**Plasmodium berghei PBANKA_0316200 Liver stage antigen 3**

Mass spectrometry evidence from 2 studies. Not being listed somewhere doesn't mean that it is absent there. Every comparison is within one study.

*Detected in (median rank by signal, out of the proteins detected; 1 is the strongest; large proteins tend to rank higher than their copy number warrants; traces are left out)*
* schizonts [rank 76 of 1800 (1 study)]
* zygotes [rank 380 of 1200 (1 study)]

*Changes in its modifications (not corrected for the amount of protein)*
* S1538 phosphorylation (PBANKA_0316200): gexp15 knockout vs parental wild type [saponin-treated schizonts purified from infected mice, Plasmodium berghei ANKA]: 15× higher (n=5)